# Schizosaccharomyces pombe mug134, mRNA stability protein mug134 [P79058]

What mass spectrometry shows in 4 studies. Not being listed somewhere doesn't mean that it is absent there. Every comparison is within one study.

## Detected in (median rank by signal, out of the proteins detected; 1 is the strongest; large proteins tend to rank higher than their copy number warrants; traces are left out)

  cultured cells | #1200 of 2400 (2 studies, 800 to 1600)

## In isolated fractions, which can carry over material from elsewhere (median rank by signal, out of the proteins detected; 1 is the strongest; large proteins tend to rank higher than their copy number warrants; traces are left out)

  cultured cells, culture medium | #170 of 2800 (1 study)

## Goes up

  Schizosaccharomyces pombe whole-cell lysates; phosphate-free medium for 8 h vs before starvation: 1.4-fold
  Schizosaccharomyces pombe whole-cell lysates; phosphate-free medium for 12 h vs before starvation: 1.4-fold

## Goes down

  fission yeast p41-nmt1:slp1 cells grown in EMM; thiamine (6 h, slp1 repression) vs 0 h: 2.1-fold (n=4)
  culture medium of Schizosaccharomyces pombe cells grown in defined synthetic medium for 12 h; phosphate starvation for 12 h vs phosphate-replete medium: 2.6-fold (n=3)